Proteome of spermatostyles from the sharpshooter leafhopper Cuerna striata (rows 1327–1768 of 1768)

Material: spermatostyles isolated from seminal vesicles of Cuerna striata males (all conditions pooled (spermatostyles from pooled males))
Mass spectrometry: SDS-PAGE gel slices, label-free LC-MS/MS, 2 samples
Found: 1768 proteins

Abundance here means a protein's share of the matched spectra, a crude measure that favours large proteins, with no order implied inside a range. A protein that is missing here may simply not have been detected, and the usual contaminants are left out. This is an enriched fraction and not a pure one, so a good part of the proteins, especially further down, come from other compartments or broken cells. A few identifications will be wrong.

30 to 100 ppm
gene,name
g.10047,4a-hydroxytetrahydrobiopterin dehydratase
g.10474,Small ribosomal subunit protein uS7 domain-containing protein
g.10543,Uncharacterized protein
g.10847,NADH dehydrogenase [ubiquinone] 1 alpha subcomplex subunit 8
g.10867,Ubiquitin-like domain-containing protein
g.10923,Large ribosomal subunit protein eL31
g.10931,Protein FAM136A
g.10956,HIT domain-containing protein
g.10960,RING-CH-type domain-containing protein
g.11124,Dynein heavy chain linker domain-containing protein
g.11146,Eukaryotic translation initiation factor 2 subunit 1
g.11149,S-formylglutathione hydrolase
g.11422,Plectin/eS10 N-terminal domain-containing protein
g.11459,Large ribosomal subunit protein eL30
g.11544,RRM domain-containing protein
g.1165,Peptidase S1 domain-containing protein
g.11863,Single domain-containing protein
g.11881,Spermatogenesis-associated protein 6 N-terminal domain-containing protein
g.11921,MSP domain-containing protein
g.11964,Ubiquitin carboxyl-terminal hydrolase MINDY
g.12371,Small ribosomal subunit protein uS17
g.12568,Large ribosomal subunit protein eL24
g.12575,Zinc/iron permease
g.12742,40S ribosomal protein S25
g.12760,Large ribosomal subunit protein P2
g.12778,NADH dehydrogenase [ubiquinone] 1 alpha subcomplex subunit 12
g.12789,AAA+ ATPase domain-containing protein
g.12847,40S ribosomal protein S24
g.12910,Large ribosomal subunit protein eL14
g.12911,KOW domain-containing protein
g.13036,Myosin tail domain-containing protein
g.13040,Myosin motor domain-containing protein
g.13265,UBC core domain-containing protein
g.13396,Ferritin
g.13528,Cytochrome b5
g.13658,Sex-regulated protein janus-A
g.13948,Peptidase S1 domain-containing protein
g.13977,Serine/threonine-protein phosphatase
g.14003,Epoxide hydrolase
g.14138,AAA+ ATPase domain-containing protein
g.14334,NTF2-related export protein
g.14430,ATP citrate synthase
g.14519,Probable methylthioribulose-1-phosphate dehydratase
g.14537,"4-hydroxy-2-oxoglutarate aldolase, mitochondrial"
g.14614,Large ribosomal subunit protein eL22
g.14643,Tubulin beta chain
g.14694,Uncharacterized protein
g.14699,Uncharacterized protein
g.14985,Large ribosomal subunit protein P1
g.15034,Uncharacterized protein
g.15040,(3R)-3-hydroxyacyl-CoA dehydrogenase
g.15057,Dynein regulatory complex subunit 4
g.15064,CHK kinase-like domain-containing protein
g.15157,Transcriptional coactivator p15 (PC4) C-terminal domain-containing protein
g.15181,Programmed cell death protein 4
g.15401,Secreted protein
g.15404,Saposin B-type domain-containing protein
g.15416,Small ribosomal subunit protein eS17
g.15483,Nicotinamide-nucleotide adenylyltransferase
g.15513,Beta-glucosidase
g.15619,beta-N-acetylhexosaminidase
g.15878,Protein kinase domain-containing protein
g.15923,Uncharacterized protein
g.16020,Uncharacterized protein
g.16178,Dynein heavy chain hydrolytic ATP-binding dynein motor region domain-containing protein
g.16311,Small ribosomal subunit protein uS13
g.16359,AAA+ ATPase domain-containing protein
g.16422,Acylphosphatase
g.16437,PurA ssDNA and RNA-binding protein
g.16465,FAD dependent oxidoreductase domain-containing protein
g.16600,Thioredoxin-like fold domain-containing protein
g.16629,THAP4-like heme-binding domain-containing protein
g.16648,Peptidase S1 domain-containing protein
g.16673,"Homogentisate 1,2-dioxygenase"
g.16713,Carboxylic ester hydrolase
g.16726,Uncharacterized protein
g.16853,Sulfatase N-terminal domain-containing protein
g.16854,Sulfatase N-terminal domain-containing protein
g.16955,40S ribosomal protein S15a
g.16998,cystathionine gamma-lyase
g.17027,Uncharacterized protein
g.17069,NADP-dependent oxidoreductase domain-containing protein
g.17314,Globin domain-containing protein
g.17443,Peptidase S1 domain-containing protein
g.17563,Nuclear migration protein nudC
g.17579,Uncharacterized protein
g.17698,Lipocalin/cytosolic fatty-acid binding domain-containing protein
g.17738,EF-hand domain-containing protein
g.17833,alanine transaminase
g.17834,alanine transaminase
g.17880,Peptidase S1 domain-containing protein
g.18028,WD repeat-containing protein 63
g.18077,Uroporphyrinogen decarboxylase
g.18409,Uncharacterized protein
g.18462,Uncharacterized protein
g.18486,MPN domain-containing protein
g.18495,Serpin domain-containing protein
g.18511,Xaa-Pro aminopeptidase 1
g.18532,SCP domain-containing protein
g.18591,Amine oxidase domain-containing protein
g.18691,J domain-containing protein
g.18746,CFA20 domain-containing protein
g.18837,Protein E(Sev)2B
g.18917,Phenylalanine--tRNA ligase beta subunit
g.19070,"Very long-chain specific acyl-CoA dehydrogenase, mitochondrial"
g.19282,Sulfotransferase domain-containing protein
g.1936,Uncharacterized protein
g.19365,glutaryl-CoA dehydrogenase (ETF)
g.19469,NADH-cytochrome b5 reductase
g.19477,Tripeptidyl-peptidase 2
g.19686,RRM domain-containing protein
g.19688,PABC domain-containing protein
g.19888,Cytidyltransferase-like domain-containing protein
g.19988,thioredoxin-dependent peroxiredoxin
g.20210,small monomeric GTPase
g.20308,Mitochondrial inner membrane protein Mpv17
g.20459,Malic enzyme NAD-binding domain-containing protein
g.20570,Uncharacterized protein
g.20726,ubiquitinyl hydrolase 1
g.20995,Spectrin alpha chain
g.20998,SH3 domain-containing protein
g.21004,Spectrin alpha chain
g.21252,Serine/threonine-protein phosphatase
g.21254,Large ribosomal subunit protein uL2
g.21423,superoxide dismutase
g.21463,Eukaryotic translation initiation factor 2A
g.21464,DUF4455 domain-containing protein
g.21518,Inositol-1-monophosphatase
g.21712,Uncharacterized protein
g.21741,Exportin-2
g.21877,Calcineurin-like phosphoesterase domain-containing protein
g.21919,AMP-dependent synthetase/ligase domain-containing protein
g.21936,Dehydrogenase/reductase SDR family member 11
g.22465,NIF3-like protein 1
g.22505,UDP-glucose 4-epimerase
g.22680,Glutathione S-transferase
g.22866,Peptidase M14 domain-containing protein
g.22900,Uncharacterized protein
g.22909,5-oxoprolinase
g.22918,Dynamin-type G domain-containing protein
g.22931,peptidylprolyl isomerase
g.23068,glutathione transferase
g.23344,SHSP domain-containing protein
g.2335,Nudix hydrolase domain-containing protein
g.23370,RRM domain-containing protein
g.23475,PLAT domain-containing protein
g.23693,Transgelin
g.23771,Ras-related protein Rab-7a
g.23794,omega-amidase
g.23953,TspO/MBR-related protein
g.24160,E3 ubiquitin-protein ligase MARCHF5
g.24277,Prohibitin
g.24314,Uncharacterized protein
g.24392,ADP-ribosylhydrolase ARH3
g.24399,26S proteasome non-ATPase regulatory subunit 4
g.24419,Ubiquitin-like domain-containing protein
g.24500,Uncharacterized protein
g.24599,ApaG domain-containing protein
g.24658,Galactokinase
g.24696,26S proteasome non-ATPase regulatory subunit 6
g.24766,Coatomer subunit alpha
g.24805,Glucosidase 2 subunit beta
g.24959,Lysosome-associated membrane glycoprotein 5
g.25012,Heat shock protein 70
g.25087,VWFC domain-containing protein
g.25091,Uncharacterized protein
g.2536,Large ribosomal subunit protein uL29
g.25797,CSD domain-containing protein
g.26065,NADH:ubiquinone oxidoreductase intermediate-associated protein 30 domain-containing protein
g.26066,NADH:ubiquinone oxidoreductase intermediate-associated protein 30 domain-containing protein
g.26081,Dehydrogenase
g.26171,Carboxypeptidase
g.26286,glutathione transferase
g.26432,GST N-terminal domain-containing protein
g.26589,Nucleoporin Nup58
g.26672,PRANC domain-containing protein
g.26693,Uncharacterized protein
g.26699,Choline/carnitine acyltransferase domain-containing protein
g.26792,Glyoxylate reductase/hydroxypyruvate reductase
g.26950,"Asparagine--tRNA ligase, cytoplasmic"
g.27012,Cdc42 homolog
g.27212,AAA+ ATPase domain-containing protein
g.27217,Proteasomal ATPase second OB domain-containing protein
g.27316,MORN repeat-containing protein 5
g.27329,"DnaJ homolog l(2)tid, mitochondrial"
g.27484,Uncharacterized protein
g.27532,Carboxylic ester hydrolase
g.27578,26S proteasome non-ATPase regulatory subunit RPN1 C-terminal domain-containing protein
g.27699,MSP domain-containing protein
g.27745,Protein kinase domain-containing protein
g.27748,Pulmonary surfactant-associated protein B
g.27825,Superoxide dismutase copper/zinc binding domain-containing protein
g.27832,Vacuolar protein sorting-associated protein 35
g.27979,Uncharacterized protein
g.27983,Glycoside hydrolase family 38 N-terminal domain-containing protein
g.28157,Uncharacterized protein
g.28269,Immunoglobulin I-set domain-containing protein
g.28304,Uncharacterized protein
g.28354,Uncharacterized protein
g.28456,Ras-related protein Rab-2A
g.28662,FAM194 C-terminal domain-containing protein
g.28750,Uncharacterized protein
g.28796,Reelin domain-containing protein
g.28857,LRRCT domain-containing protein
g.29403,peptidylprolyl isomerase
g.29754,alkaline phosphatase
g.29836,Uncharacterized protein
g.29930,Rab proteins geranylgeranyltransferase component A
g.30049,Gamma-aminobutyric acid receptor-associated protein
g.30108,40S ribosomal protein S7
g.30191,J domain-containing protein
g.30241,CHK kinase-like domain-containing protein
g.30275,CBS domain-containing protein
g.30343,Alanine--tRNA ligase
g.30429,"C-1-tetrahydrofolate synthase, cytoplasmic"
g.30512,Peptidase S1 domain-containing protein
g.30535,Acireductone dioxygenase
g.30539,Uncharacterized protein
g.30571,PABS domain-containing protein
g.30619,Phosphoenolpyruvate carboxykinase GTP-utilising N-terminal domain-containing protein
g.30623,Guanine nucleotide-binding protein G(O) subunit alpha
g.30688,Luciferin 4-monooxygenase
g.30746,deoxyribose-phosphate aldolase
g.30747,deoxyribose-phosphate aldolase
g.30995,Tubulin-specific chaperone D
g.31055,Uncharacterized protein
g.3122,"Phosphatidate cytidylyltransferase, mitochondrial"
g.31294,LIM zinc-binding domain-containing protein
g.31302,Constitutive coactivator of PPAR-gamma-like protein 1 homolog
g.31306,Serpin domain-containing protein
g.31345,Glutathione peroxidase
g.31455,dihydropyrimidinase
g.31477,P-type domain-containing protein
g.31535,Phosphatidylethanolamine-binding protein
g.31758,Uncharacterized protein
g.31768,long-chain-fatty-acid--CoA ligase
g.31847,HTH La-type RNA-binding domain-containing protein
g.31964,Transmembrane 9 superfamily member
g.32089,Cationic amino acid transporter C-terminal domain-containing protein
g.32314,Ig-like domain-containing protein
g.32581,ABC transporter domain-containing protein
g.32591,Thioredoxin domain-containing protein
g.32721,Uncharacterized protein
g.32752,AMP-dependent synthetase/ligase domain-containing protein
g.32837,Annexin
g.32872,Spaetzle domain-containing protein
g.33435,Uncharacterized protein
g.33599,Aspartate/glutamate/uridylate kinase domain-containing protein
g.33604,glutamate-5-semialdehyde dehydrogenase
g.33694,Glycine--tRNA ligase
g.33790,Lipid-binding serum glycoprotein N-terminal domain-containing protein
g.33881,Uncharacterized protein
g.34137,Mo25-like protein
g.34265,Calcium-transporting ATPase sarcoplasmic/endoplasmic reticulum type
g.34295,Vacuolar ATP synthase subunit S1
g.34302,AP complex subunit beta
g.34376,BRO1 domain-containing protein
g.34521,ABC transmembrane type-1 domain-containing protein
g.34849,Venom dipeptidyl peptidase 4
g.35000,Myosin motor domain-containing protein
g.35009,Myosin motor domain-containing protein
g.35011,Myosin tail domain-containing protein
g.35078,Adenosine kinase
g.3525,Uncharacterized protein
g.35324,FAS1 domain-containing protein
g.35555,Aminopeptidase
g.35585,Carboxylesterase type B domain-containing protein
g.35591,Tropomyosin
g.35828,Bifunctional glutamate/proline--tRNA ligase
g.3613,Uncharacterized protein
g.36513,Soluble NSF attachment protein
g.36568,Multiple inositol polyphosphate phosphatase 1
g.36600,Dynein heavy chain AAA 5 extension domain-containing protein
g.37082,Lipocalin/cytosolic fatty-acid binding domain-containing protein
g.37102,Casein kinase II subunit alpha
g.37197,Amino acid transporter
g.37484,Serpin domain-containing protein
g.37585,procollagen-lysine 5-dioxygenase
g.37774,Tubulin polymerization-promoting protein homolog
g.37790,Serpin domain-containing protein
g.37876,Uncharacterized protein
g.37920,Uncharacterized protein
g.37939,Spectrin beta chain
g.37942,Spectrin beta chain
g.37953,Calponin-homology (CH) domain-containing protein
g.38200,DOMON domain-containing protein
g.38256,Glutathione peroxidase
g.38415,Uncharacterized protein
g.38424,C-type lectin domain-containing protein
g.38466,Dehydrogenase E1 component domain-containing protein
g.38627,Coatomer subunit gamma
g.38828,Ras-related protein Rac1
g.38846,Uncharacterized protein
g.38874,Neurexin-4
g.38905,Malic enzyme
g.39078,Nidogen
g.39180,Ras-like protein 2
g.39463,BACK domain-containing protein
g.39551,"NAD(P) transhydrogenase, mitochondrial"
g.39801,"3'(2'),5'-bisphosphate nucleotidase 1"
g.39891,Uncharacterized protein
g.39929,Transferrin-like domain-containing protein
g.40015,CRAL-TRIO domain-containing protein
g.40033,MI domain-containing protein
g.40144,K Homology domain-containing protein
g.40336,RNA helicase
g.40535,threonine--tRNA ligase
g.40606,Uncharacterized protein
g.40749,MARVEL domain-containing protein
g.40850,Acetyl-CoA carboxylase
g.40905,Mitochondrial glutamate carrier 2
g.41144,Lipocalin/cytosolic fatty-acid binding domain-containing protein
g.41164,Uncharacterized protein
g.41257,cAMP-dependent protein kinase
g.416,maleylacetoacetate isomerase
g.41659,Aquaporin
g.41738,Ig-like domain-containing protein
g.41782,Sulfotransferase domain-containing protein
g.4184,Uncharacterized protein
g.41905,Uncharacterized protein
g.4206,N-acetyltransferase domain-containing protein
g.42101,Uncharacterized protein
g.42110,Uncharacterized protein
g.42233,Arp2/3 complex 34 kDa subunit
g.42314,Paramyosin
g.42488,Laminin G domain-containing protein
g.42851,Uncharacterized protein
g.43267,TEP1-F
g.4349,Large ribosomal subunit protein eL33
g.43490,Amine oxidase domain-containing protein
g.43560,Smoothelin domain-containing protein
g.43565,Smoothelin domain-containing protein
g.43776,VWFD domain-containing protein
g.43783,Uncharacterized protein
g.43880,Cilia- and flagella-associated protein 43
g.43914,Peptidase S1 domain-containing protein
g.4413,Enoyl-CoA hydratase
g.447,Hemocyanin C-terminal domain-containing protein
g.45372,Uncharacterized protein
g.45434,Uncharacterized protein
g.46371,Phosphatidylglycerophosphatase and protein-tyrosine phosphatase 1
g.46791,Uncharacterized protein
g.4697,LIM zinc-binding domain-containing protein
g.47848,Large ribosomal subunit protein uL15
g.48754,Dynein heavy chain AAA 5 extension domain-containing protein
g.49201,Heat shock protein 60
g.49702,Deoxyuridine 5'-triphosphate nucleotidohydrolase
g.50040,Dynein heavy chain tail domain-containing protein
g.5400,MPN domain-containing protein
g.5847,Uncharacterized protein
g.5860,Uncharacterized protein
g.6145,Uncharacterized protein
g.6673,Ras-like protein 1
g.6837,Armadillo segment polarity protein
g.7225,V-type proton ATPase subunit F
g.7350,Calponin-homology (CH) domain-containing protein
g.7396,Ras-related protein Rab-11A
g.7481,Uncharacterized protein
g.7498,Inositol-1-monophosphatase
g.7666,Uncharacterized protein
g.7690,40S ribosomal protein S27
g.7694,Mitochondrial carrier protein
g.7817,Uncharacterized protein
g.7999,CHK kinase-like domain-containing protein
g.8103,Ketimine reductase mu-crystallin
g.8344,Small ribosomal subunit protein uS12
g.8965,40S ribosomal protein S12
g.9229,Uncharacterized protein
g.9446,60S ribosomal protein L27
g.9583,ADP-ribosylation factor-like protein 2
g.9587,Phosphoribosylformylglycinamidine synthase linker domain-containing protein
g.9985,Peptidase S1 domain-containing protein

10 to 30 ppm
gene,name
g.10922,60S ribosomal protein L32
g.10940,RRM domain-containing protein
g.11193,EF-hand domain-containing protein
g.13661,Peptidyl-prolyl cis-trans isomerase
g.13699,Lipid transport open beta-sheet domain-containing protein
g.14272,Uncharacterized protein
g.14695,Peptidase S1 domain-containing protein
g.16357,AAA ATPase AAA+ lid domain-containing protein
g.16464,Ferritin
g.17570,Uncharacterized protein
g.17847,XTP/dITP diphosphatase
g.18029,Uncharacterized protein
g.20057,Uncharacterized protein
g.22019,N-acyl-aliphatic-L-amino acid amidohydrolase
g.22526,Uncharacterized protein
g.22547,small monomeric GTPase
g.23432,phosphoacetylglucosamine mutase
g.23523,Dihydropyrimidine dehydrogenase
g.23631,Cyclase
g.2381,Actin-related protein 2/3 complex subunit 4
g.23938,Single domain-containing protein
g.24854,SEP domain-containing protein
g.25294,Partial AB-hydrolase lipase domain-containing protein
g.26274,oxaloacetate tautomerase
g.27345,Nuclear protein localization protein 4 homolog
g.27463,Uncharacterized protein
g.27834,Vacuolar protein sorting-associated protein 35
g.27837,DUF3456 domain-containing protein
g.30277,Chloride channel protein
g.32084,Peptidase S1 domain-containing protein
g.32625,Cationic amino acid transporter C-terminal domain-containing protein
g.32790,Beta-galactosidase
g.32992,S-adenosylmethionine synthase
g.33673,EF-hand domain-containing protein
g.34381,4-hydroxyphenylpyruvate dioxygenase
g.34714,thioredoxin-disulfide reductase (NADPH)
g.34748,Carboxylesterase type B domain-containing protein
g.34906,LIM zinc-binding domain-containing protein
g.35001,Myosin tail domain-containing protein
g.35123,Aldehyde oxidase/xanthine dehydrogenase second molybdopterin binding domain-containing protein
g.36022,Aminopeptidase N
g.36816,Myosin motor domain-containing protein
g.38243,Uncharacterized protein
g.38396,HotDog ACOT-type domain-containing protein
g.39314,Contactin
g.39969,Carboxylic ester hydrolase
g.40416,4Fe-4S ferredoxin-type domain-containing protein
g.41015,Dual specificity protein phosphatase
g.41162,DM2 domain-containing protein
g.4224,ribose-5-phosphate isomerase
g.42307,EGF-like domain-containing protein
g.42431,Glycogen [starch] synthase
g.43574,CUB domain-containing protein
g.43579,Fibronectin type-III domain-containing protein
g.43780,VWFD domain-containing protein
g.43787,Lipid transport open beta-sheet domain-containing protein
g.46193,Heat shock protein 60
g.46548,Uncharacterized protein
g.4736,Enoyl reductase (ER) domain-containing protein
g.48246,Hint domain-containing protein
g.48512,GMP reductase
g.49822,Peptidase S1 domain-containing protein
g.50089,60S ribosomal protein L36
g.5067,Uncharacterized protein
g.5114,Peptidase S1 domain-containing protein
g.5525,Prothoracicotropic hormone
g.5845,Uncharacterized protein
g.7230,Small ribosomal subunit protein uS10
g.9512,3-hydroxyisobutyrate dehydrogenase
g.9704,ADP-ribosylation factor-like protein 1